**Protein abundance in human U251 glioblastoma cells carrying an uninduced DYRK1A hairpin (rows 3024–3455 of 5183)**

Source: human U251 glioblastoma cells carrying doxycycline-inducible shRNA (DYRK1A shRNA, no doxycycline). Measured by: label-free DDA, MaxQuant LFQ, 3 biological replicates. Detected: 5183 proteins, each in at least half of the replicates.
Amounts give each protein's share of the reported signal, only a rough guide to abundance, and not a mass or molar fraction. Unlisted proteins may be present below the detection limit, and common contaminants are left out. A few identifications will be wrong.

CD46 (Membrane cofactor protein): 24 ppm; AAAS (Aladin): 24 ppm; MAN1B1 (Endoplasmic reticulum mannosyl-oligosaccharide 1,2-alpha-mannosidase): 24 ppm; KRTCAP2 (Dolichyl-diphosphooligosaccharide--protein glycosyltransferase subunit KCP2): 24 ppm; TRRAP (Transformation/transcription domain-associated protein): 24 ppm; BCL2L13 (Bcl-2-like protein 13): 24 ppm; SMARCD2 (SWI/SNF-related matrix-associated actin-dependent regulator of chromatin subfamily D member 2): 24 ppm; UBE2C (Ubiquitin-conjugating enzyme E2 C): 24 ppm; SCO1 (Protein SCO1 homolog, mitochondrial): 24 ppm; GPAA1 (GPI-anchor transamidase component GPAA1): 24 ppm; PUM3 (Pumilio homolog 3): 24 ppm.
ERCC2 (General transcription and DNA repair factor IIH helicase subunit XPD): 24 ppm; FBXL18 (F-box/LRR-repeat protein 18): 24 ppm; TRIP10 (Cdc42-interacting protein 4): 24 ppm; GTPBP1 (GTP-binding protein 1): 24 ppm; MAN2B2 (Epididymis-specific alpha-mannosidase): 24 ppm; TACO1 (Translational activator of cytochrome c oxidase 1): 24 ppm; HSPA12A (Heat shock 70 kDa protein 12A): 24 ppm; NDUFA12 (NADH dehydrogenase [ubiquinone] 1 alpha subcomplex subunit 12): 24 ppm; ANKZF1 (tRNA endonuclease ANKZF1): 24 ppm; PCID2 (PCI domain-containing protein 2): 24 ppm; RBM15 (RNA-binding protein 15): 24 ppm.
ZWINT (Outer kinetochore KNL1 complex subunit ZWINT): 24 ppm; GSDME (Gasdermin-E): 24 ppm; USP47 (Ubiquitin carboxyl-terminal hydrolase 47): 24 ppm; UBE2S (Ubiquitin-conjugating enzyme E2 S): 24 ppm; RSF1 (Remodeling and spacing factor 1): 24 ppm; ANAPC7 (Anaphase-promoting complex subunit 7): 24 ppm; EML3 (Echinoderm microtubule-associated protein-like 3): 24 ppm; MAPK3 (Mitogen-activated protein kinase 3): 24 ppm; AASS (Alpha-aminoadipic semialdehyde synthase, mitochondrial): 24 ppm; RABL3 (Rab-like protein 3): 24 ppm; SLC39A11 (Zinc transporter ZIP11): 24 ppm.
FAM234A (Protein FAM234A): 24 ppm; CDC42BPA (Serine/threonine-protein kinase MRCK alpha): 24 ppm; PRKACB (cAMP-dependent protein kinase catalytic subunit beta): 24 ppm; NELFCD (Negative elongation factor C/D): 24 ppm; ARFGAP2 (ADP-ribosylation factor GTPase-activating protein 2): 24 ppm; YAP1 (Transcriptional coactivator YAP1): 24 ppm; TJP2 (Tight junction protein 2): 24 ppm; MAD1L1 (Mitotic spindle assembly checkpoint protein MAD1): 23 ppm; NARS2 (Asparaginyl-tRNA synthetase): 23 ppm; ZC3HC1 (Zinc finger C3HC-type protein 1): 23 ppm; CHD3 (Chromodomain-helicase-DNA-binding protein 3): 23 ppm.
PPP1R12C (Protein phosphatase 1 regulatory subunit 12C): 23 ppm; VKORC1L1 (vitamin-K-epoxide reductase (warfarin-sensitive)): 23 ppm; POLR1A (DNA-directed RNA polymerase I subunit RPA1): 23 ppm; PTN (Pleiotrophin): 23 ppm; ANAPC1 (Anaphase-promoting complex subunit 1): 23 ppm; MRPL23 (Large ribosomal subunit protein uL23m): 23 ppm; DDX50 (ATP-dependent RNA helicase DDX50): 23 ppm; C1orf50 (Uncharacterized protein C1orf50): 23 ppm; USP15 (Ubiquitin carboxyl-terminal hydrolase 15): 23 ppm; VTI1B (Vesicle transport through interaction with t-SNAREs homolog 1B): 23 ppm; MYD88 (Myeloid differentiation primary response protein MyD88): 23 ppm.
PDLIM3 (PDZ and LIM domain protein 3): 23 ppm; RRM2B (Ribonucleoside-diphosphate reductase subunit M2 B): 23 ppm; STX8 (Syntaxin-8): 23 ppm; RPP30 (Ribonuclease P protein subunit p30): 23 ppm; BPTF (Nucleosome-remodeling factor subunit BPTF): 23 ppm; GTF3C4 (General transcription factor 3C polypeptide 4): 23 ppm; PTDSS1 (Phosphatidylserine synthase 1): 23 ppm; RBM26 (RNA-binding protein 26): 23 ppm; AKT3 (RAC-gamma serine/threonine-protein kinase): 23 ppm; AUP1 (Lipid droplet-regulating VLDL assembly factor AUP1): 23 ppm; CTNNAL1 (Alpha-catulin): 23 ppm.
L3HYPDH (Trans-3-hydroxy-L-proline dehydratase): 23 ppm; PTMS (Parathymosin): 23 ppm; CDC42EP4 (Cdc42 effector protein 4): 23 ppm; SF3B4 (Splicing factor 3B subunit 4): 23 ppm; ALAD (Delta-aminolevulinic acid dehydratase): 23 ppm; NIT1 (Deaminated glutathione amidase): 23 ppm; WASF2 (Actin-binding protein WASF2): 23 ppm; NDUFAF4 (NADH dehydrogenase [ubiquinone] 1 alpha subcomplex assembly factor 4): 23 ppm; REPS1 (RalBP1-associated Eps domain-containing protein 1): 23 ppm; STX16 (Syntaxin-16): 23 ppm; NAT10 (RNA cytidine acetyltransferase): 23 ppm.
GHDC (GH3 domain-containing protein): 23 ppm; ERGIC3 (Endoplasmic reticulum-Golgi intermediate compartment protein 3): 23 ppm; EXOSC3 (Exosome complex component RRP40): 23 ppm; AAR2 (Protein AAR2 homolog): 23 ppm; NOL9 (Polynucleotide 5'-hydroxyl-kinase NOL9): 23 ppm; KRI1 (Protein KRI1 homolog): 23 ppm; PFKFB3 (6-phosphofructo-2-kinase/fructose-2,6-bisphosphatase 3): 23 ppm; ERAL1 (GTPase Era, mitochondrial): 23 ppm; GOLT1B (Vesicle transport protein GOT1B): 23 ppm; SPPL2A (Signal peptide peptidase-like 2A): 23 ppm; GABPA (GA-binding protein alpha chain): 23 ppm.
VPS33A (Vacuolar protein sorting-associated protein 33A): 23 ppm; PLXNB3 (Plexin-B3): 23 ppm; LDHA (L-lactate dehydrogenase A chain): 23 ppm; MRPL14 (Large ribosomal subunit protein uL14m): 23 ppm; FXYD5 (FXYD domain-containing ion transport regulator 5): 23 ppm; FRMD5 (FERM domain-containing protein 5): 23 ppm; IFIT1 (Antiviral innate immune response effector IFIT1): 23 ppm; DPM3 (Dolichol-phosphate mannosyltransferase subunit 3): 23 ppm; SRR (Serine racemase): 23 ppm; BOD1L1 (Biorientation of chromosomes in cell division protein 1-like 1): 23 ppm; ACBD5 (Acyl-CoA-binding domain-containing protein 5): 23 ppm.
GNE (Bifunctional UDP-N-acetylglucosamine 2-epimerase/N-acetylmannosamine kinase): 23 ppm; PHKA1 (Phosphorylase b kinase regulatory subunit alpha, skeletal muscle isoform): 23 ppm; UHRF1 (E3 ubiquitin-protein ligase UHRF1): 23 ppm; SMARCE1 (SWI/SNF-related matrix-associated actin-dependent regulator of chromatin subfamily E member 1): 23 ppm; ATL2 (Atlastin-2): 23 ppm; GTF3C5 (General transcription factor 3C polypeptide 5): 23 ppm; HYPK (Huntingtin-interacting protein K): 23 ppm; PRPF38A (Pre-mRNA-splicing factor 38A): 23 ppm; VPS41 (Vacuolar protein sorting-associated protein 41 homolog): 23 ppm; DHX38 (Pre-mRNA-splicing factor ATP-dependent RNA helicase PRP16): 23 ppm; THYN1 (Thymocyte nuclear protein 1): 23 ppm.
ATAD2 (ATPase family AAA domain-containing protein 2): 23 ppm; TPBG (Trophoblast glycoprotein): 23 ppm; HMOX1 (Heme oxygenase 1): 22 ppm; B4GALT1 (Beta-1,4-galactosyltransferase 1): 22 ppm; MIX23 (Protein MIX23): 22 ppm; FYCO1 (FYVE and coiled-coil domain-containing protein 1): 22 ppm; TMED1 (Transmembrane emp24 domain-containing protein 1): 22 ppm; LARP7 (La-related protein 7): 22 ppm; SRPK2 (SRSF protein kinase 2): 22 ppm; BNIP3 (BCL2/adenovirus E1B 19 kDa protein-interacting protein 3): 22 ppm; IKBKB (Inhibitor of nuclear factor kappa-B kinase subunit beta): 22 ppm.
DDR2 (Discoidin domain-containing receptor 2): 22 ppm; COG2 (Conserved oligomeric Golgi complex subunit 2): 22 ppm; DUS3L (tRNA-dihydrouridine(47) synthase [NAD(P)(+)]-like): 22 ppm; FMNL2 (Formin-like protein 2): 22 ppm; AK6 (Adenylate kinase isoenzyme 6): 22 ppm; POLD2 (DNA polymerase delta subunit 2): 22 ppm; LARP4B (La-related protein 4B): 22 ppm; STAT5B/STAT5A (Signal transducer and activator of transcription 5B): 22 ppm; ASMTL (Probable bifunctional dTTP/UTP pyrophosphatase/methyltransferase protein): 22 ppm; VPS50 (Syndetin): 22 ppm; LARS2 (Leucine--tRNA ligase, mitochondrial): 22 ppm.
VKORC1 (Vitamin K epoxide reductase complex subunit 1): 22 ppm; GHITM (Growth hormone-inducible transmembrane protein): 22 ppm; CORO7 (Coronin-7): 22 ppm; GABARAPL2 (Gamma-aminobutyric acid receptor-associated protein-like 2): 22 ppm; SRXN1 (Sulfiredoxin-1): 22 ppm; SCD (Stearoyl-CoA desaturase): 22 ppm; CDH4 (Cadherin-4): 22 ppm; INTS1 (Integrator complex subunit 1): 22 ppm; NDUFB1 (NADH dehydrogenase [ubiquinone] 1 beta subcomplex subunit 1): 22 ppm; PIK3C3 (Phosphatidylinositol 3-kinase catalytic subunit type 3): 22 ppm; GATD1 (Glutamine amidotransferase-like class 1 domain-containing protein 1): 22 ppm.
HTRA2 (Serine protease HTRA2, mitochondrial): 22 ppm; VIRMA (Protein virilizer homolog): 22 ppm; EXOSC5 (Exosome complex component RRP46): 22 ppm; SUZ12 (Polycomb protein SUZ12): 22 ppm; TRIM32 (E3 ubiquitin-protein ligase TRIM32): 22 ppm; TMEM256 (Transmembrane protein 256): 22 ppm; SUPV3L1 (ATP-dependent RNA helicase SUPV3L1, mitochondrial): 22 ppm; AGO1 (Protein argonaute-1): 22 ppm; FLAD1 (FAD synthase): 22 ppm; KIF15 (Kinesin-like protein KIF15): 22 ppm; CYP51A1 (Lanosterol 14-alpha demethylase): 22 ppm.
PPOX (Protoporphyrinogen oxidase): 22 ppm; MRPL10 (Large ribosomal subunit protein uL10m): 22 ppm; RRP9 (U3 small nucleolar RNA-interacting protein 2): 22 ppm; GRB10 (Growth factor receptor-bound protein 10): 22 ppm; MT-CO3 (Cytochrome c oxidase subunit 3): 22 ppm; PPP1R11 (E3 ubiquitin-protein ligase PPP1R11): 22 ppm; METTL13 (eEF1A lysine and N-terminal methyltransferase): 22 ppm; SLC44A1 (Choline transporter-like protein 1): 22 ppm; LYPLAL1 (Lysophospholipase-like protein 1): 22 ppm; OBSL1 (Obscurin-like protein 1): 22 ppm; BUD31 (Protein BUD31 homolog): 22 ppm.
CHMP6 (Charged multivesicular body protein 6): 22 ppm; PAK1 (Serine/threonine-protein kinase PAK 1): 22 ppm; GRAMD1A (GRAM domain containing 1A): 22 ppm; HDHD5 (Haloacid dehalogenase-like hydrolase domain-containing 5): 22 ppm; PWP1 (Periodic tryptophan protein 1 homolog): 22 ppm; RDH14 (Retinol dehydrogenase 14): 22 ppm; ATRX (Transcriptional regulator ATRX): 22 ppm; SLC1A3 (Excitatory amino acid transporter 1): 22 ppm; ELP2 (Elongator complex protein 2): 22 ppm; TRAF2 (TNF receptor-associated factor 2): 22 ppm; DNM1 (Dynamin-1): 21 ppm.
TTK (Dual specificity protein kinase TTK): 21 ppm; TRIM56 (E3 ubiquitin-protein ligase TRIM56): 21 ppm; CWF19L1 (CWF19-like protein 1): 21 ppm; RBM22 (Pre-mRNA-splicing factor RBM22): 21 ppm; WBP11 (WW domain-binding protein 11): 21 ppm; DDX47 (Probable ATP-dependent RNA helicase DDX47): 21 ppm; CSNK1D (Casein kinase I isoform delta): 21 ppm; SORBS3 (Vinexin): 21 ppm; TBC1D1 (TBC1 domain family member 1): 21 ppm; WDR70 (WD repeat-containing protein 70): 21 ppm; YY1 (Transcriptional repressor protein YY1): 21 ppm.
CTR9 (RNA polymerase-associated protein CTR9 homolog): 21 ppm; VMA21 (Vacuolar ATPase assembly integral membrane protein VMA21): 21 ppm; ISOC1 (Isochorismatase domain-containing protein 1): 21 ppm; BICD1 (Protein bicaudal D homolog 1): 21 ppm; EXT2 (Exostosin-2): 21 ppm; ALDH5A1 (Succinate-semialdehyde dehydrogenase, mitochondrial): 21 ppm; PPP4R2 (Serine/threonine-protein phosphatase 4 regulatory subunit 2): 21 ppm; DTNA (Dystrobrevin alpha): 21 ppm; PLXND1 (Plexin-D1): 21 ppm; GAP43 (Neuromodulin): 21 ppm; UBE2L6 (Ubiquitin/ISG15-conjugating enzyme E2 L6): 21 ppm.
SNX8 (Sorting nexin-8): 21 ppm; MPHOSPH10 (U3 small nucleolar ribonucleoprotein protein MPP10): 21 ppm; UBQLN4 (Ubiquilin-4): 21 ppm; XRCC4 (DNA repair protein XRCC4): 21 ppm; FDFT1 (Squalene synthase): 21 ppm; NXN (Nucleoredoxin): 21 ppm; PCM1 (Pericentriolar material 1 protein): 21 ppm; COX7A2L (Cytochrome c oxidase subunit 7A2-like, mitochondrial): 21 ppm; WRNIP1 (ATPase WRNIP1): 21 ppm; CGGBP1 (CGG triplet repeat-binding protein 1): 21 ppm; NFU1 (NFU1 iron-sulfur cluster scaffold homolog, mitochondrial): 21 ppm.
RNF40 (E3 ubiquitin-protein ligase BRE1B): 21 ppm; PDCD4 (Programmed cell death protein 4): 21 ppm; MT1F/MT1L/MT1B (Metallothionein-1F): 21 ppm; POLA1 (DNA polymerase alpha catalytic subunit): 21 ppm; CAMK1 (Calcium/calmodulin-dependent protein kinase type 1): 21 ppm; SRSF4 (Serine/arginine-rich splicing factor 4): 21 ppm; RAB11FIP5 (Rab11 family-interacting protein 5): 21 ppm; PBRM1 (Protein polybromo-1): 21 ppm; SYNJ2BP (Synaptojanin-2-binding protein): 21 ppm; IPO8 (Importin-8): 21 ppm; XAB2 (Pre-mRNA-splicing factor SYF1): 21 ppm.
AKAP8 (A-kinase anchor protein 8): 21 ppm; TPRKB (EKC/KEOPS complex subunit TPRKB): 21 ppm; TIMM8A (Mitochondrial import inner membrane translocase subunit Tim8 A): 21 ppm; BAIAP2 (BAR/IMD domain-containing adapter protein 2): 21 ppm; BRD2 (Bromodomain-containing protein 2): 21 ppm; RRP1 (Ribosomal RNA processing protein 1 homolog A): 21 ppm; NKRF (NF-kappa-B-repressing factor): 21 ppm; MRPL9 (Large ribosomal subunit protein bL9m): 21 ppm; TOM1L1 (TOM1-like protein 1): 21 ppm; CMAS (N-acylneuraminate cytidylyltransferase): 21 ppm; KIF2C (Kinesin-like protein KIF2C): 21 ppm.
DDX56 (Probable ATP-dependent RNA helicase DDX56): 21 ppm; RPL7L1 (Ribosomal protein uL30-like): 21 ppm; NBN (Nibrin): 20 ppm; WDR45B (WD repeat domain phosphoinositide-interacting protein 3): 20 ppm; NDUFA2 (NADH dehydrogenase [ubiquinone] 1 alpha subcomplex subunit 2): 20 ppm; IRF2BP1 (Interferon regulatory factor 2-binding protein 1): 20 ppm; STAM2 (Signal transducing adapter molecule 2): 20 ppm; FAM114A2 (Protein FAM114A2): 20 ppm; PSME3IP1 (PSME3-interacting protein): 20 ppm; STK10 (Serine/threonine-protein kinase 10): 20 ppm; IFT74 (Intraflagellar transport protein 74 homolog): 20 ppm.
DPYD (Dihydropyrimidine dehydrogenase [NADP(+)]): 20 ppm; EXOSC9 (Exosome complex component RRP45): 20 ppm; RBM42 (RNA-binding protein 42): 20 ppm; THOC6 (THO complex subunit 6): 20 ppm; OSBPL2 (Oxysterol-binding protein-related protein 2): 20 ppm; MRPL21 (Large ribosomal subunit protein bL21m): 20 ppm; NOC4L (Nucleolar complex protein 4 homolog): 20 ppm; STX4 (Syntaxin-4): 20 ppm; SLC33A1 (Acetyl-coenzyme A transporter 1): 20 ppm; SENP3 (Sentrin-specific protease 3): 20 ppm; LSM7 (U6 snRNA-associated Sm-like protein LSm7): 20 ppm.
CHMP5 (Charged multivesicular body protein 5): 20 ppm; SLC12A9 (Solute carrier family 12 member 9): 20 ppm; SELENOH (Selenoprotein H): 20 ppm; CCDC93 (Coiled-coil domain-containing protein 93): 20 ppm; WDR55 (WD repeat-containing protein 55): 20 ppm; SRA1 (Steroid receptor RNA activator 1): 20 ppm; CDC73 (Parafibromin): 20 ppm; DNAJB12 (DnaJ homolog subfamily B member 12): 20 ppm; SELENOF (Selenoprotein F): 20 ppm; PRKAG2 (5'-AMP-activated protein kinase subunit gamma-2): 20 ppm; NFASC (Neurofascin): 20 ppm.
CETN2 (Centrin-2): 20 ppm; TST (Thiosulfate sulfurtransferase): 20 ppm; SLC7A5 (Large neutral amino acids transporter small subunit 1): 20 ppm; SELENOO (Protein adenylyltransferase SelO, mitochondrial): 20 ppm; NDUFA7 (NADH dehydrogenase [ubiquinone] 1 alpha subcomplex subunit 7): 20 ppm; UTP4 (U3 small nucleolar RNA-associated protein 4 homolog): 20 ppm; EPM2AIP1 (EPM2A-interacting protein 1): 20 ppm; QTRT1 (Queuine tRNA-ribosyltransferase catalytic subunit 1): 20 ppm; UPF2 (Regulator of nonsense transcripts 2): 20 ppm; LAMTOR2 (Ragulator complex protein LAMTOR2): 20 ppm; HLTF (Helicase-like transcription factor): 20 ppm.
G6PC3 (Glucose-6-phosphatase 3): 20 ppm; USP19 (Ubiquitin carboxyl-terminal hydrolase 19): 20 ppm; ARL2 (ADP-ribosylation factor-like protein 2): 20 ppm; MINK1 (Misshapen-like kinase 1): 20 ppm; NOP14 (Nucleolar protein 14): 20 ppm; MCU (Calcium uniporter protein, mitochondrial): 20 ppm; TMEM126A (Transmembrane protein 126A): 20 ppm; PPP1R21 (Protein phosphatase 1 regulatory subunit 21): 20 ppm; TERF2IP (Telomeric repeat-binding factor 2-interacting protein 1): 20 ppm; GATAD2B (Transcriptional repressor p66-beta): 20 ppm; MPDZ (Multiple PDZ domain protein): 20 ppm.
PQBP1 (Polyglutamine-binding protein 1): 20 ppm; PIH1D1 (PIH1 domain-containing protein 1): 20 ppm; P3H2 (Prolyl 3-hydroxylase 2): 20 ppm; ATG16L1 (Autophagy-related protein 16-1): 20 ppm; CCS (Copper chaperone for superoxide dismutase): 20 ppm; ACY1 (Aminoacylase-1): 20 ppm; THBS2 (Thrombospondin-2): 20 ppm; PTPN9 (Tyrosine-protein phosphatase non-receptor type 9): 20 ppm; C11orf54 (Ester hydrolase C11orf54): 20 ppm; GSTT1 (Glutathione S-transferase theta-1): 20 ppm; SLC25A4 (ADP/ATP translocase 1): 20 ppm.
LAYN (Layilin): 20 ppm; PPP2R1B (Serine/threonine-protein phosphatase 2A 65 kDa regulatory subunit A beta isoform): 20 ppm; BABAM1 (BRISC and BRCA1-A complex member 1): 20 ppm; B3GAT3 (Galactosylgalactosylxylosylprotein 3-beta-glucuronosyltransferase 3): 19 ppm; LAMA5 (Laminin subunit alpha-5): 19 ppm; CYLD (Ubiquitin carboxyl-terminal hydrolase CYLD): 19 ppm; IAH1 (Isoamyl acetate-hydrolyzing esterase 1 homolog): 19 ppm; MRPS17 (Small ribosomal subunit protein uS17m): 19 ppm; NIP7 (60S ribosome subunit biogenesis protein NIP7 homolog): 19 ppm; GPN1 (GPN-loop GTPase 1): 19 ppm; MFAP1 (Microfibrillar-associated protein 1): 19 ppm.
EFHD1 (EF-hand domain-containing protein D1): 19 ppm; MFSD10 (Major facilitator superfamily domain-containing protein 10): 19 ppm; HDDC2 (5'-deoxynucleotidase HDDC2): 19 ppm; PRP4K (Serine/threonine-protein kinase PRP4 homolog): 19 ppm; TIA1 (Cytotoxic granule associated RNA binding protein TIA1): 19 ppm; PSMB9 (Proteasome subunit beta type-9): 19 ppm; FAP (Prolyl endopeptidase FAP): 19 ppm; SYNPO (Synaptopodin): 19 ppm; SLFN11 (Schlafen family member 11): 19 ppm; TRAPPC5 (Trafficking protein particle complex subunit 5): 19 ppm; ABI2 (Abl interactor 2): 19 ppm.
MRPL30 (Large ribosomal subunit protein uL30m): 19 ppm; PAF1 (RNA polymerase II-associated factor 1 homolog): 19 ppm; ADAM15 (Disintegrin and metalloproteinase domain-containing protein 15): 19 ppm; YTHDC1 (YTH domain-containing protein 1): 19 ppm; SDAD1 (Protein SDA1 homolog): 19 ppm; HMCES (Abasic site processing protein HMCES): 19 ppm; HOMER3 (Homer protein homolog 3): 19 ppm; FHIP2A (FHF complex subunit HOOK interacting protein 2A): 19 ppm; IL13RA2 (Interleukin-13 receptor subunit alpha-2): 19 ppm; GBP2 (Guanylate-binding protein 2): 19 ppm; CELSR2 (Cadherin EGF LAG seven-pass G-type receptor 2): 19 ppm.
EXOC6B (Exocyst complex component 6B): 19 ppm; ARHGEF6 (Rho guanine nucleotide exchange factor 6): 19 ppm; RBBP9 (Serine hydrolase RBBP9): 19 ppm; MT-ND4 (NADH-ubiquinone oxidoreductase chain 4): 19 ppm; SLC27A1 (Long-chain fatty acid transport protein 1): 19 ppm; FAM136A (Protein FAM136A): 19 ppm; PARN (Poly(A)-specific ribonuclease PARN): 19 ppm; DEGS1 (Sphingolipid delta(4)-desaturase DES1): 19 ppm; SCAF4 (SR-related and CTD-associated factor 4): 19 ppm; BPGM (Bisphosphoglycerate mutase): 19 ppm; CHUK (Inhibitor of nuclear factor kappa-B kinase subunit alpha): 19 ppm.
LRCH2 (Leucine-rich repeat and calponin homology domain-containing protein 2): 19 ppm; MRPL48 (Large ribosomal subunit protein mL48): 19 ppm; TUBGCP3 (Gamma-tubulin complex component 3): 19 ppm; LAMTOR4 (Ragulator complex protein LAMTOR4): 19 ppm; PPCS (Phosphopantothenate--cysteine ligase): 19 ppm; NCOR2 (Nuclear receptor corepressor 2): 19 ppm; POLR1E (DNA-directed RNA polymerase I subunit RPA49): 19 ppm; SMNDC1 (Survival of motor neuron-related-splicing factor 30): 19 ppm; DAB2 (Disabled homolog 2): 19 ppm; AGTRAP (Type-1 angiotensin II receptor-associated protein): 19 ppm; MT-CYB (Cytochrome b): 19 ppm.
ATXN2 (Ataxin-2): 19 ppm; FMNL1 (Formin-like protein 1): 19 ppm; TEX10 (Testis-expressed protein 10): 19 ppm; RAB27A (Ras-related protein Rab-27A): 19 ppm; GOSR2 (Golgi SNAP receptor complex member 2): 19 ppm; HTRA1 (Serine protease HTRA1): 19 ppm; MYADM (Myeloid-associated differentiation marker): 18 ppm; CAPN7 (Calpain-7): 18 ppm; MED17 (Mediator of RNA polymerase II transcription subunit 17): 18 ppm; SACS (Sacsin): 18 ppm; MFGE8 (Lactadherin): 18 ppm.
CDK2 (Cyclin-dependent kinase 2): 18 ppm; PTBP3 (Polypyrimidine tract-binding protein 3): 18 ppm; RAP1A (Ras-related protein Rap-1A): 18 ppm; PAK1IP1 (p21-activated protein kinase-interacting protein 1): 18 ppm; XPO4 (Exportin-4): 18 ppm; GSK3B (Glycogen synthase kinase-3 beta): 18 ppm; MRPL53 (Large ribosomal subunit protein mL53): 18 ppm; ADAM17 (Disintegrin and metalloproteinase domain-containing protein 17): 18 ppm; PPP4R3A (Serine/threonine-protein phosphatase 4 regulatory subunit 3A): 18 ppm; ASH2L (Set1/Ash2 histone methyltransferase complex subunit ASH2): 18 ppm; CASP4 (Caspase-4): 18 ppm.
FNDC3A (Fibronectin type-III domain-containing protein 3A): 18 ppm; PYM1 (Partner of Y14 and mago): 18 ppm; IER3IP1 (Immediate early response 3-interacting protein 1): 18 ppm; ELOVL1 (Very long chain fatty acid elongase 1): 18 ppm; LARP4 (La-related protein 4): 18 ppm; FAM118B (Protein FAM118B): 18 ppm; PARP10 (Protein mono-ADP-ribosyltransferase PARP10): 18 ppm; KANK2 (KN motif and ankyrin repeat domain-containing protein 2): 18 ppm; DDX24 (ATP-dependent RNA helicase DDX24): 18 ppm; ELP3 (Elongator complex protein 3): 18 ppm; NOP9 (Nucleolar protein 9): 18 ppm.
USP22 (Ubiquitin carboxyl-terminal hydrolase 22): 18 ppm; MT-ND2 (NADH-ubiquinone oxidoreductase chain 2): 18 ppm; TTYH3 (Protein tweety homolog 3): 18 ppm; DENND10/DENND10P1 (DENN domain-containing protein 10): 18 ppm; ERMP1 (Endoplasmic reticulum metallopeptidase 1): 18 ppm; CHID1 (Chitinase domain-containing protein 1): 18 ppm; RANBP9 (Ran-binding protein 9): 18 ppm; GMPR2 (GMP reductase 2): 18 ppm; NUP35 (Nucleoporin NUP35): 18 ppm; TRAM2 (Translocating chain-associated membrane protein 2): 18 ppm; MVD (Diphosphomevalonate decarboxylase): 18 ppm.
BNIP1 (Vesicle transport protein SEC20): 18 ppm; VRK1 (Serine/threonine-protein kinase VRK1): 18 ppm; CDC42EP1 (Cdc42 effector protein 1): 18 ppm; ZNF598 (E3 ubiquitin-protein ligase ZNF598): 18 ppm; USP48 (Ubiquitin carboxyl-terminal hydrolase 48): 18 ppm; USP4 (Ubiquitin carboxyl-terminal hydrolase 4): 18 ppm; SLC35A4 (SLC35A4 upstream open reading frame protein): 18 ppm; ZC3H4 (Zinc finger CCCH domain-containing protein 4): 18 ppm; LRSAM1 (E3 ubiquitin-protein ligase LRSAM1): 18 ppm; SLC35B2 (Adenosine 3'-phospho 5'-phosphosulfate transporter 1): 18 ppm; COMMD5 (COMM domain-containing protein 5): 18 ppm.
RSPRY1 (RING finger and SPRY domain-containing protein 1): 18 ppm; LCP1 (Plastin-2): 18 ppm; WDR33 (pre-mRNA 3' end processing protein WDR33): 18 ppm; TXLNG (Gamma-taxilin): 18 ppm; SMG8 (Nonsense-mediated mRNA decay factor SMG8): 18 ppm; KIF20A (Kinesin-like protein KIF20A): 18 ppm; FUNDC2 (FUN14 domain-containing protein 2): 18 ppm; BET1 (BET1 homolog): 18 ppm; ANKRD50 (Ankyrin repeat domain-containing protein 50): 18 ppm; FBXO22 (F-box only protein 22): 18 ppm; POLR1D (DNA-directed RNA polymerases I and III subunit RPAC2): 18 ppm.
KRT18 (Keratin, type I cytoskeletal 18): 18 ppm; SLC35F6 (Solute carrier family 35 member F6): 18 ppm; NOP16 (Nucleolar protein 16): 18 ppm; ARSF (Arylsulfatase F): 18 ppm; PPM1B (Protein phosphatase 1B): 18 ppm; MFN2 (Mitofusin-2): 18 ppm; MRPS16 (Small ribosomal subunit protein bS16m): 17 ppm; URI1 (Unconventional prefoldin RPB5 interactor 1): 17 ppm; WWTR1 (WW domain-containing transcription regulator protein 1): 17 ppm; COMMD1 (COMM domain-containing protein 1): 17 ppm; SLC29A1 (Equilibrative nucleoside transporter 1): 17 ppm.
PEAK1 (Inactive tyrosine-protein kinase PEAK1): 17 ppm; FRMD8 (FERM domain-containing protein 8): 17 ppm; CCNK (Cyclin-K): 17 ppm.